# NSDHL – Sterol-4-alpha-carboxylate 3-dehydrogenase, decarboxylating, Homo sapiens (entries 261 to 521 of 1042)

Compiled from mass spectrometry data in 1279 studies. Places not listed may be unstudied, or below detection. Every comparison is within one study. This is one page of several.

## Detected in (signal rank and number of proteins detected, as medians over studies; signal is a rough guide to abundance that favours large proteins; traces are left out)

  Caco-2 cells (Homo sapiens with Severe acute respiratory syndrome coronavirus 2) [no. 1100 of 5100 (4 studies, 940 to 1900)]
  NCI-H23 cells [no. 1200 of 5400 (2 studies, 1100 to 1200)]
  3D bone model [no. 910 of 3300 (1 study)]
  SW480 cells [no. 1300 of 6700 (8 studies, middle half 1100 to 1800)]
  A549 cells (Homo sapiens with Influenza A virus) [no. 1300 of 7100 (4 studies, 620 to 2400)]
  PC-3 cells [no. 1200 of 5800 (10 studies, middle half 1100 to 1300)]
  MV4-11 cells [no. 1300 of 6300 (6 studies, 460 to 2700)]
  BLM cells [no. 1400 of 7700 (1 study)]
  MCF7 cells [no. 1100 of 4400 (32 studies, middle half 760 to 1300)]
  prostate cancer organoids [no. 1400 of 7100 (1 study)]
  MEG-01 cells [no. 1400 of 7300 (2 studies, 960 to 1800)]
  fibroblasts [no. 1300 of 6800 (5 studies, 460 to 1400)]
  epidermis of skin equivalent [no. 980 of 3700 (1 study)]
  A549 cells (Homo sapiens with Influenza B virus) [no. 1200 of 5300 (1 study)]
  low-grade serous ovarian cancer cells [no. 950 of 3400 (1 study)]
  HFE145 cells [no. 800 of 2400 (1 study)]
  umbilical vein endothelial cells [no. 1200 of 5400 (5 studies, 860 to 2500)]
  HUVEC [no. 1300 of 6300 (6 studies, 470 to 2600)]
  Caco-2 cells [no. 1100 of 4500 (7 studies, 320 to 2500)]
  A549 cells [no. 1300 of 6200 (29 studies, middle half 890 to 1600)]
  myotubes [no. 1000 of 3700 (2 studies, 940 to 1100)]
  OKF6/TERT1 cells [no. 1100 of 4100 (1 study)]
  SH-SY5Y cells [no. 1400 of 7500 (13 studies, middle half 890 to 1800)]
  skin [no. 980 of 3400 (9 studies, middle half 900 to 2000)]
  H1299 cells [no. 1400 of 7300 (3 studies, 1200 to 3600)]
  LM3 cells [no. 1200 of 5300 (1 study)]
  HFFF-TERT fibroblasts (Homo sapiens with Human betaherpesvirus 5) [no. 1400 of 7000 (2 studies, 1200 to 1600)]
  iPSC-derived myoblasts [no. 1300 of 5700 (1 study)]
  Huh1 cells [no. 1300 of 5900 (2 studies, 940 to 1600)]
  BT12 cells [no. 820 of 2400 (1 study)]
  92-1 cells [no. 920 of 2900 (1 study)]
  1321N1 cells [no. 1800 of 11000 (1 study)]
  pancreatic β-like cell spheroids [no. 830 of 2400 (1 study)]
  dermal microvascular endothelial cells [no. 1400 of 6700 (2 studies, 780 to 2000)]
  placenta barrier model [no. 1400 of 7000 (1 study)]
  SK-MEL-147 cells [no. 1500 of 8000 (1 study)]
  HFF-1 cells [no. 1200 of 4700 (4 studies, 1000 to 2000)]
  Huh7 xenograft tumor (Homo sapiens with Mus musculus) [no. 1100 of 4400 (1 study)]
  iPSC-derived microglia [no. 1400 of 6500 (3 studies, 1200 to 2900)]
  HFF-1 cells (Homo sapiens with Monkeypox virus) [no. 960 of 3000 (1 study)]
  brain [no. 1200 of 5100 (3 studies, 460 to 2700)]
  KM12SM cells [no. 1400 of 6700 (1 study)]
  ARPE-19 cells [no. 1400 of 6600 (2 studies, 1100 to 1700)]
  HL-60 cells [no. 1300 of 5500 (4 studies, 1200 to 1600)]
  stratum corneum [no. 1000 of 3500 (1 study)]
  patient-derived glioblastoma cells [no. 1100 of 4100 (1 study)]
  OE19 cells [no. 1000 of 3200 (1 study)]
  transplanted colon organoids [no. 1200 of 4700 (1 study)]
  pluripotent stem cell-derived neurons [no. 1100 of 4100 (1 study)]
  NCI-H292 cells [no. 800 of 2000 (1 study)]
  U2OS cells [no. 1200 of 4800 (20 studies, middle half 940 to 1600)]
  pancreatic neuroendocrine neoplasm [no. 1500 of 7000 (1 study)]
  HSMM-C3 cells [no. 1100 of 4100 (1 study)]
  NALM-6 cells [no. 1600 of 8100 (1 study)]
  dermal fibroblasts [no. 1300 of 5300 (10 studies, middle half 1000 to 1600)]
  ABC-1 cells [no. 1000 of 3300 (1 study)]
  SW1463 cells [no. 1700 of 8600 (1 study)]
  giant cell tumor of bone cells [no. 1500 of 7000 (1 study)]
  WM239A cells [no. 1500 of 7200 (1 study)]
  SNU-387 cells [no. 1400 of 6300 (2 studies)]
  HFF-1 cells (Homo sapiens with Human betaherpesvirus 5) [no. 1300 of 5100 (1 study)]
  K562 cells [no. 1400 of 5900 (24 studies, middle half 970 to 1900)]
  brain organoids (Homo sapiens with Oropouche virus) [no. 1300 of 5200 (1 study)]
  LNCaP cells [no. 1400 of 6000 (7 studies, 820 to 1600)]
  lentoid bodies [no. 1700 of 8700 (1 study)]
  SGBS preadipocytes [no. 930 of 2600 (1 study)]
  SUM159PT cells [no. 1400 of 5600 (6 studies, 720 to 1500)]
  MRC-5 cells [no. 1200 of 4700 (2 studies, 1100 to 1400)]
  RERF-LC-KJ cells [no. 1000 of 3300 (1 study)]
  HT-1080 cells [no. 1300 of 5000 (5 studies, 1200 to 1900)]
  NB1 cells [no. 1700 of 8300 (2 studies, 1500 to 1900)]
  sputum [no. 790 of 1800 (1 study)]
  urothelial tumor cells [no. 1100 of 3700 (1 study)]
  RPE1 cells [no. 1300 of 5100 (2 studies, 1100 to 1500)]
  MIA PaCa-2 cells [no. 1400 of 5600 (10 studies, middle half 1200 to 1500)]
  LPS141 cells [no. 1500 of 6600 (1 study)]
  NCI-H2030 cells [no. 1400 of 5600 (2 studies)]
  tumor [no. 1500 of 6200 (1 study)]
  ERα-CALUX cells [no. 1300 of 4700 (1 study)]
  cancer-associated fibroblasts [no. 1500 of 6700 (2 studies, 1500 to 1600)]
  MCF7-TR cells [no. 1100 of 3100 (1 study)]
  cervical squamous cell carcinoma cells [no. 1500 of 6300 (1 study)]
  ReN-derived astrocytes [no. 920 of 2300 (1 study)]
  adipocytes [no. 1200 of 3700 (2 studies, 220 to 2100)]
  iPSC-derived retinal pigment epithelium [no. 1700 of 7600 (1 study)]
  mature monocyte-derived dendritic cells (Homo sapiens with human herpesvirus 2) [no. 1200 of 3800 (1 study)]
  monocyte-derived mature dendritic cells (Homo sapiens with Human alphaherpesvirus 2) [no. 1200 of 3900 (1 study)]
  SW620 cells [no. 1600 of 6700 (4 studies, 1300 to 1900)]
  HUVEC-CS cells [no. 1500 of 5900 (1 study)]
  OMM2.3 cells [no. 1100 of 3300 (1 study)]
  monocyte-derived macrophages [no. 1400 of 5000 (8 studies, middle half 1200 to 1600)]
  A549 cells (Homo sapiens with Simian adenovirus Y25 with Severe acute respiratory syndrome coronavirus 2) [no. 1600 of 6400 (1 study)]
  monocyte-derived mature dendritic cells (Homo sapiens with Human alphaherpesvirus 1) [no. 1200 of 3900 (1 study)]
  NCI-H929 cells [no. 1800 of 8500 (1 study)]
  fibroblasts (Homo sapiens with human cytomegalovirus) [no. 1600 of 6600 (1 study)]
  endometrial organoids [no. 630 of 1100 (1 study)]
  2102Ep cells [no. 1100 of 3200 (1 study)]
  trophectoderm stem cells [no. 1100 of 3000 (1 study)]
  786-O cells [no. 680 of 1200 (2 studies, 63 to 1300)]
  iPSC-derived podocytes [no. 1100 of 3400 (1 study)]
  ovarian clear cell carcinoma cells [no. 1500 of 6100 (1 study)]
  Jurkat cells [no. 1500 of 5900 (18 studies, middle half 1000 to 1800)]
  cardiac fibroblasts [no. 1100 of 3200 (2 studies, 850 to 1400)]
  OCI cells [no. 1100 of 2900 (1 study)]
  cortical organoids [no. 1400 of 4900 (4 studies, 990 to 1900)]
  Patu-T cells [no. 1000 of 2800 (1 study)]
  hTERT RPE-1 cells [no. 1700 of 7100 (3 studies, 1100 to 2300)]
  OVCAR-8 cells [no. 1500 of 6000 (3 studies, 1500 to 3200)]
  CHLA-266 cells [no. 1000 of 2700 (1 study)]
  Ramos cells [no. 1300 of 4500 (5 studies, 770 to 3000)]
  RH36 cells [no. 1300 of 4300 (1 study)]
  HPNE cells [no. 1400 of 4900 (1 study)]
  PL-21 cells [no. 1500 of 5700 (1 study)]
  MOLM-13 cells [no. 1400 of 4800 (4 studies, 1200 to 2100)]
  LM2 cells [no. 1700 of 7400 (1 study)]
  SK-N-BE(2)-C cells [no. 1400 of 4700 (1 study)]
  monocyte-derived mature dendritic cells [no. 1300 of 3900 (1 study)]
  HFFF-TERT fibroblasts (Homo sapiens with human cytomegalovirus) [no. 1500 of 5800 (1 study)]
  endothelial colony forming cells [no. 1900 of 8300 (1 study)]
  H1975 cells [no. 1100 of 3000 (1 study)]
  SQ20B cells [no. 1200 of 3200 (1 study)]
  451Lu cells [no. 1300 of 4000 (1 study)]
  A549 cells (Homo sapiens with Severe acute respiratory syndrome coronavirus 2) [no. 1300 of 4100 (4 studies, 850 to 1600)]
  JSQ-3 cells [no. 1200 of 3300 (1 study)]
  U937 cells [no. 1500 of 5400 (6 studies, 880 to 1800)]
  MDA-MB-231 cells [no. 1300 of 4300 (34 studies, middle half 1100 to 1600)]
  dermal lymphatic endothelial cells [no. 1400 of 4600 (1 study)]
  SeAx cells [no. 1200 of 3500 (1 study)]
  22Rv1 cells [no. 1500 of 5200 (7 studies, 1000 to 2300)]
  mature monocyte-derived dendritic cells (Homo sapiens with human herpesvirus 1) [no. 1300 of 3800 (1 study)]
  DAOY cells [no. 1600 of 5900 (2 studies, 1400 to 1800)]
  coronary artery endothelial cells [no. 1300 of 3900 (4 studies, 990 to 3000)]
  epithelial cells [no. 1100 of 2900 (1 study)]
  ML-2 cells [no. 1600 of 5800 (1 study)]
  liver microtissues [no. 750 of 1300 (1 study)]
  MO3.13 cells [no. 1000 of 2400 (2 studies, 430 to 1600)]
  liver metastasis [no. 1800 of 7000 (1 study)]
  THP-1 macrophages [no. 1500 of 4800 (8 studies, middle half 1200 to 1800)]
  macrophages [no. 1300 of 3600 (2 studies, 730 to 1800)]
  cortical neurons [no. 970 of 2200 (1 study)]
  DLD-1 cells [no. 1400 of 4600 (7 studies, 980 to 2100)]
  lung adenocarcinoma cells [no. 1800 of 7100 (2 studies, 1300 to 2200)]
  SaOS-2 cells [no. 1500 of 5400 (2 studies, 980 to 2100)]
  midbrain organoids [no. 1400 of 4400 (2 studies)]
  mature monocyte-derived dendritic cells [no. 1300 of 3800 (1 study)]
  NB4 cells [no. 1500 of 4900 (2 studies, 1200 to 1800)]
  leukemic stem/progenitor cells [no. 1900 of 7800 (1 study)]
  HGEK-16 gingival keratinocytes (Homo sapiens with Aggregatibacter actinomycetemcomitans) [no. 1200 of 3300 (1 study)]
  SU-DIPGXIII cells [no. 1100 of 2600 (1 study)]
  MD55A3 cells [no. 1900 of 7700 (1 study)]
  skeletal muscle myotubes [no. 1300 of 3400 (2 studies, 820 to 1700)]
  lung microvascular endothelial cells [no. 1500 of 4600 (1 study)]
  H4 neuroglioma cells [no. 1300 of 3500 (1 study)]
  LS174T cells [no. 1500 of 4700 (2 studies, 780 to 2200)]
  PC-3 and PC-3M cells [no. 1100 of 2600 (1 study)]
  temporal artery [no. 1400 of 4200 (1 study)]
  H1688 cells [no. 1000 of 2200 (1 study)]
  PNT1A cells [no. 1600 of 5300 (1 study)]
  HPAC cells [no. 1400 of 4300 (2 studies)]
  WI-38 cells [no. 1100 of 2500 (1 study)]
  mesenchymal stem cells [no. 1500 of 4800 (4 studies, 1000 to 1900)]
  HFFF-TERT fibroblasts [no. 1800 of 6900 (2 studies, 1700 to 1900)]
  Capan-2 cells [no. 1300 of 3700 (2 studies, 1300 to 1400)]
  H292 cells [no. 900 of 1700 (1 study)]
  KURAMOCHI cells [no. 1600 of 5100 (1 study)]
  esophageal epithelium [no. 1100 of 2500 (1 study)]
  acute myeloid leukemia cells [no. 1400 of 4300 (1 study)]
  pancreatic ductal adenocarcinoma cells [no. 830 of 1400 (1 study)]
  microglia [no. 1900 of 7200 (1 study)]
  Expi293F cells [no. 1300 of 3400 (1 study)]
  Huh7 cells (Homo sapiens with Severe acute respiratory syndrome coronavirus 2) [no. 1700 of 5900 (2 studies, 750 to 2600)]
  SCC13 cells [no. 1500 of 4400 (1 study)]
  cytotrophoblast progenitor cells [no. 1200 of 2900 (1 study)]
  esophagus [no. 1300 of 3400 (5 studies, 280 to 1800)]
  SK-MEL-28 cells [no. 2300 of 11000 (1 study)]
  HGEK-16 gingival keratinocytes (Homo sapiens with Aggregatibacter aphrophilus with Aggregatibacter actinomycetemcomitans) [no. 1300 of 3300 (1 study)]
  HGEK-16 gingival keratinocytes (Homo sapiens with Aggregatibacter aphrophilus) [no. 1300 of 3300 (1 study)]
  breast [no. 1800 of 6600 (2 studies, 1700 to 1900)]
  differentiated neurons [no. 1300 of 3200 (1 study)]
  HaCaT cells (Homo sapiens with Human alphaherpesvirus 1) [no. 1700 of 5800 (1 study)]
  Ewing sarcoma xenograft tumors (Homo sapiens with Mus musculus) [no. 1700 of 5600 (1 study)]
  DKFZ-BT66 cells [no. 1700 of 5700 (1 study)]
  meibomian gland carcinoma cells [no. 1400 of 3800 (1 study)]
  HK-2 cells (Homo sapiens with Severe acute respiratory syndrome coronavirus 2) [no. 1500 of 4300 (1 study)]
  hCMEC/D3 cells [no. 1700 of 5500 (2 studies, 1200 to 2100)]
  TEX cells [no. 1900 of 6800 (1 study)]
  AML cells [no. 1700 of 5800 (4 studies, 1300 to 2400)]
  HepaRG cells [no. 1100 of 2200 (3 studies, 990 to 1200)]
  OPM-2 cells [no. 2100 of 8100 (1 study)]
  KM12 cells [no. 1700 of 5500 (2 studies, 960 to 2400)]
  KM12C cells [no. 1900 of 6800 (1 study)]
  A549-ACE2 cells (Homo sapiens with Severe acute respiratory syndrome-related coronavirus) [no. 1700 of 5700 (1 study)]
  HEL cells [no. 1700 of 5500 (1 study)]
  ME-1 cells [no. 1700 of 5800 (1 study)]
  Merkel cell carcinoma xenograft tumor (Homo sapiens with Mus musculus) [no. 2400 of 11000 (1 study)]
  coronary artery smooth muscle cells [no. 1400 of 3600 (2 studies, 1300 to 1400)]
  A-498 cells [no. 1700 of 5300 (2 studies, 1500 to 1800)]
  HFFF-TERT fibroblasts (Homo sapiens with Vaccinia virus) [no. 1900 of 6900 (2 studies, 1800 to 2000)]
  internal thoracic artery endothelial cells [no. 1300 of 3000 (1 study)]
  SK-N-BE(2) cells [no. 1900 of 6600 (2 studies, 1500 to 2200)]
  H1944 cells [no. 1200 of 2700 (1 study)]
  mobilized peripheral blood CD34+ cells [no. 2100 of 8300 (1 study)]
  H226 cells [no. 1300 of 3100 (1 study)]
  RMG-1 cells [no. 1200 of 2500 (1 study)]
  HGEK-16 gingival keratinocytes [no. 1300 of 3100 (1 study)]
  T-ALL cells [no. 1600 of 4800 (2 studies, 780 to 2400)]
  MM.1S cells [no. 1800 of 5600 (8 studies, middle half 1300 to 2200)]
  colorectal tumor [no. 1700 of 5100 (4 studies, 1400 to 2700)]
  teratoma [no. 1400 of 3400 (1 study)]
  diffuse intrinsic pontine glioma cells [no. 1200 of 2600 (1 study)]
  SK-N-SH cells (Homo sapiens with Severe acute respiratory syndrome coronavirus 2) [no. 1600 of 4600 (1 study)]
  SET-2 cells [no. 1800 of 5900 (1 study)]
  skin fibroblasts [no. 1500 of 4100 (9 studies, middle half 1300 to 1900)]
  RKO cells [no. 1700 of 5200 (9 studies, middle half 1500 to 2100)]
  testis [no. 1800 of 5700 (1 study)]
  iPSC-derived macrophages [no. 1600 of 4500 (4 studies, 1300 to 2800)]
  colon goblet cells [no. 2000 of 6800 (1 study)]
  lung tumor [no. 1800 of 5700 (4 studies, 1600 to 3200)]
  A375 cells [no. 1800 of 5800 (13 studies, middle half 1300 to 2500)]
  LGG275 astrocytoma cells [no. 1700 of 5300 (1 study)]
  LNCaP-abl cells [no. 1000 of 1900 (1 study)]
  SU.86.86 cells [no. 2100 of 7900 (1 study)]
  AMO-1 cells [no. 1700 of 5300 (1 study)]
  HEL92.1.7 cells [no. 1800 of 5800 (1 study)]
  T47D cells [no. 1500 of 3800 (7 studies, 830 to 2300)]
  NCI-H1650 cells [no. 1400 of 3300 (1 study)]
  HPDE cells [no. 1200 of 2500 (1 study)]
  KGN cells [no. 1500 of 4100 (3 studies, 940 to 1600)]
  RD cells (Homo sapiens with Enterovirus A71) [no. 1200 of 2600 (1 study)]
  naive pluripotent stem cells [no. 1600 of 4300 (1 study)]
  SKOV3-IP1 cells [no. 1900 of 6300 (1 study)]
  U251 cells [no. 1800 of 5400 (3 studies, 1700 to 1800)]
  UT-7 cells [no. 1900 of 5900 (1 study)]
  JeKo-1 cells [no. 1800 of 5500 (1 study)]
  HCT116 cells [no. 1800 of 5400 (31 studies, middle half 1400 to 2200)]
  AsPC-1 cells [no. 1500 of 4000 (3 studies, 1000 to 1700)]
  stem cell-derived cardiomyocyte aggregates [no. 1500 of 4000 (1 study)]
  maternal-fetal contact region [no. 850 of 1200 (1 study)]
  foreskin fibroblasts [no. 1300 of 3000 (3 studies, 1000 to 1500)]
  NUGC cells [no. 1200 of 2200 (1 study)]
  breast tumor [no. 1600 of 4100 (5 studies, 620 to 2700)]
  mesangial cells [no. 2000 of 6800 (1 study)]
  KG-1 cells [no. 1900 of 6000 (1 study)]
  bone marrow mesenchymal stromal cells [no. 1700 of 4800 (2 studies, 1100 to 2300)]
  VCaP cells [no. 2000 of 6300 (2 studies, 1600 to 2300)]
  SK-MEL-2 cells [no. 2000 of 6600 (1 study)]
  HCT-15 cells [no. 1900 of 5900 (2 studies, 1700 to 2100)]
  Kasumi-1 cells [no. 1800 of 5200 (2 studies, 1500 to 2100)]
  imBMEP-A cells [no. 1500 of 3500 (1 study)]
  KMS-34 cells [no. 1700 of 4700 (1 study)]
  NCH82 cells [no. 1300 of 2600 (1 study)]
  trophoblast stem cells [no. 1800 of 5200 (2 studies, 1300 to 2300)]
  TT cells [no. 2300 of 8100 (1 study)]
  THP-1 cells [no. 1700 of 4800 (16 studies, middle half 1100 to 2300)]
  U1 cells (Homo sapiens with Human immunodeficiency virus 1) [no. 2000 of 6400 (1 study)]
  gingiva [no. 960 of 1400 (1 study)]
  brainstem organoids [no. 1400 of 3000 (1 study)]
  SIG-M5 cells [no. 1900 of 5800 (1 study)]
  HFFF2 cells [no. 2100 of 6700 (1 study)]
  cancer cell lines [no. 2100 of 6900 (2 studies, 960 to 3300)]
  EA.hy926 cells [no. 2300 of 7900 (2 studies, 1900 to 2600)]